Oryza sativa Os04g0614700 protein (Os04g0614700)

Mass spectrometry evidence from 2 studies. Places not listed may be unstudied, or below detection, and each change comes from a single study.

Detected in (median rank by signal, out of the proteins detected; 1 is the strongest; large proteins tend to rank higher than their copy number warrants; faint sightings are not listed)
- shoot (Oryza sativa with Rhizoctonia solani) [no. 2500 of 4300 (1 study)]
- shoot [no. 2600 of 4300 (1 study)]
- seedling [no. 2800 of 4200 (1 study)]